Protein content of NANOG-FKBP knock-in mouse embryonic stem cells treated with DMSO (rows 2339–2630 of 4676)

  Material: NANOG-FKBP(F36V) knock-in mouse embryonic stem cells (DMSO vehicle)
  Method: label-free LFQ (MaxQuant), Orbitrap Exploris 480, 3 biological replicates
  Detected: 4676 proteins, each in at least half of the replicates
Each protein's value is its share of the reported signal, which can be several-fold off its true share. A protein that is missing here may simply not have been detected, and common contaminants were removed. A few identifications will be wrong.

gene,share (ppm),detected_in
Tle4,55,3/3
Sacm1l,55,3/3
Nelfb,55,3/3
Utp11,55,3/3
Acss1,55,3/3
Erc1,55,3/3
Hmgn5,55,3/3
Prkrip1,55,3/3
Rbbp5,55,3/3
Mrps23,55,3/3
Ccna2,55,3/3
Nme4,55,3/3
Nmral1,55,3/3
Thoc5,55,3/3
Ddx52,54,3/3
Exosc5,54,3/3
Dennd2b,54,3/3
Dpm3,54,3/3
Utp23,54,3/3
Rbsn,54,3/3
Ttc9c,54,3/3
Mrps6,54,3/3
Nfs1,54,3/3
Zc3hav1,54,3/3
Spc25,54,3/3
Clns1a,54,3/3
Tpx2,54,3/3
Pipox,54,3/3
Relch,54,3/3
Niban2,54,3/3
Dnajc21,54,3/3
Nid2,54,3/3
Ndufa10,54,3/3
Ccar2,54,3/3
Mrpl2,54,3/3
Fiz1,54,3/3
Lsm14a,54,3/3
Hira,54,3/3
Kif2a,54,3/3
Q3TQI7,54,3/3
Exosc2,53,3/3
Otud6b,53,3/3
Znf330,53,3/3
Acot8,53,3/3
Dppa2,53,3/3
Cox17,53,3/3
Thyn1,53,3/3
Thoc6,53,3/3
Ccnt2,53,3/3
Vps53,53,3/3
Polr3e,53,3/3
Llph,53,3/3
Tmem43,53,3/3
Rhot2,53,3/3
Chchd5,53,3/3
Srprb,53,3/3
Larp4b,53,3/3
Wasf2,53,3/3
Ttc27,53,3/3
Sdf2l1,53,3/3
Ddx49,53,3/3
Clpx,53,3/3
Dmd,53,3/3
Cdc16,53,3/3
Raf1,53,3/3
Plekha7,53,3/3
P3h1,52,3/3
Bccip,52,3/3
Nmd3,52,3/3
Vamp8,52,3/3
Decr1,52,3/3
Tefm,52,3/3
Ilkap,52,3/3
Gldc,52,3/3
Smad2,52,3/3
Tor1aip2,52,3/3
Eif2b1,52,3/3
Apip,52,3/3
Micos10,52,2/3
Tcea3,52,3/3
Dnaaf10,52,3/3
Myo1e,52,3/3
Rad50,52,3/3
Ppil4,52,3/3
Pus1,52,3/3
Aldoc,52,3/3
Sptlc2,52,3/3
Elac2,52,3/3
Tfeb,52,3/3
Adprs,52,3/3
Zc3h11a,52,3/3
Timeless,52,3/3
Clasp2,52,3/3
Iws1,52,3/3
Tet1,52,3/3
Dock6,51,3/3
Cnot2,51,3/3
Pisd,51,3/3
Mmut,51,3/3
Mak16,51,3/3
Tbc1d10b,51,3/3
Kmt2a,51,2/3
Mical1,51,3/3
Mrpl43,51,3/3
Cpsf2,51,3/3
Ppcs,51,3/3
Glb1,51,3/3
Frmd8,51,2/3
Mfsd10,51,3/3
Smyd3,51,3/3
Tsfm,51,3/3
Txlng,51,3/3
Hint2,51,3/3
Znf431,51,3/3
Sdad1,51,3/3
Hspg2,51,3/3
Ubr5,51,3/3
Hectd1,51,3/3
Ptp4a2,51,3/3
Cdc45,51,3/3
Yes1,51,3/3
Ndufb10,51,3/3
Mapkapk5,51,2/3
Phip,51,3/3
Ncor1,51,3/3
Ptpn2,51,3/3
Mrpl3,51,3/3
Acot13,51,2/3
Jmjd1c,50,3/3
Mtss1,50,3/3
Hdac4,50,3/3
Strn4,50,3/3
Spryd4,50,3/3
Rab4a,50,3/3
Cdca8,50,3/3
Rpf1,50,3/3
Mvd,50,3/3
Ndufb8,50,3/3
Kif20b,50,3/3
Golga2,50,3/3
Tbx3,50,3/3
Nanog,50,3/3
Dcaf7,50,3/3
Dhrs7b,50,3/3
Isg20l2,50,3/3
IntS13,50,3/3
Mphosph6,50,3/3
Tbl2,50,3/3
Tsg101,50,3/3
Tbc1d13,50,3/3
Dpy30,50,3/3
Eri1,50,3/3
Tjp1,50,3/3
Fhl1,50,3/3
Gfpt1,50,3/3
Rbm33,50,3/3
Xrcc1,50,3/3
Itga5,50,3/3
Kri1,50,3/3
Cenph,50,3/3
Gins1,50,3/3
Wtap,49,3/3
Asph,49,3/3
Pdhx,49,3/3
Prdx5,49,3/3
Pbk,49,3/3
Top3b,49,3/3
Abt1,49,3/3
Tm9sf4,49,3/3
Usp4,49,3/3
Zc3hc1,49,3/3
Stt3b,49,3/3
Kat6b,49,3/3
Hagh,49,3/3
Rfx1,49,3/3
Setx,49,3/3
Usp28,49,3/3
Pycard,49,3/3
Nrf1,49,3/3
Dclk2,49,3/3
Wdr89,49,3/3
Ufl1,49,3/3
Lpcat1,49,3/3
Nanp,49,3/3
Gjb3,49,3/3
Samhd1,49,3/3
Ctbp1,48,3/3
Csnk1d,48,3/3
Ndufc2,48,3/3
Srgap2,48,3/3
Rpap1,48,3/3
Necap1,48,3/3
Osbpl8,48,3/3
Akr7a2,48,3/3
Rps19bp1,48,3/3
Lsg1,48,3/3
Aco1,48,3/3
Appl1,48,3/3
Hsd17b11,48,3/3
Supv3l1,48,3/3
Papola,48,3/3
Srfbp1,48,3/3
Pogz,48,3/3
Golm1,48,3/3
Naa40,48,3/3
Dvl2,48,3/3
Hccs,48,3/3
Gale,48,3/3
Kit,48,3/3
Parn,48,3/3
Fam25a,48,3/3
Pold2,47,3/3
Asah1,47,3/3
Ndufb6,47,3/3
Ark2n,47,3/3
Gtf2a2,47,3/3
Gna11,47,3/3
Gapvd1,47,3/3
Nnt,47,3/3
Pola2,47,3/3
Bub1b,47,3/3
Mnat1,47,3/3
Mrpl48,47,3/3
Snx27,47,3/3
Ppme1,47,3/3
Add3,47,3/3
Stx8,47,3/3
Zwilch,47,3/3
Phpt1,47,3/3
Trmt6,47,3/3
Zfp292,47,3/3
Cnpy3,47,3/3
Gnl3l,47,3/3
Incenp,47,3/3
Psmf1,47,3/3
Lss,47,3/3
Yif1b,47,3/3
Prps2,47,3/3
Exosc3,47,3/3
Trmt10c,47,3/3
Tbcd,47,3/3
Gnpnat1,47,3/3
Tmem33,47,3/3
Sbno1,47,3/3
Cdk17,47,3/3
Noc4l,47,3/3
Gsk3b,47,3/3
Ascc1,47,3/3
Mrfap1,47,2/3
Ca13,46,3/3
Snx18,46,3/3
Rsrc2,46,3/3
Mtx1,46,3/3
Pex11b,46,3/3
Esyt1,46,3/3
Mark2,46,3/3
Mtcl1,46,3/3
Mrps5,46,3/3
Pir,46,3/3
Rnf181,46,3/3
Mrpl22,46,3/3
Eps8,46,3/3
Letm1,46,3/3
P4ha1,46,3/3
Dag1,46,3/3
Wdr7,46,3/3
Psrc1,46,3/3
Cfl2,46,3/3
Plxnb2,46,3/3
Ccdc18,46,2/3
Gins2,46,3/3
Adissp,46,3/3
Sh3glb1,46,3/3
Srpk2,46,3/3
Chmp2b,46,3/3
Naprt,46,2/3
Serpinb1a,46,3/3
Dhrs1,46,3/3
Susd2,45,3/3
Xpot,45,3/3
Cast,45,3/3
Ddah1,45,3/3
Ilk,45,3/3
Jagn1,45,3/3
Decr2,45,3/3
Vps35l,45,3/3
Tmem209,45,3/3
Ccnt1,45,3/3
Tiprl,45,3/3
Zfand1,45,3/3
Foxp4,45,3/3
Stam2,45,3/3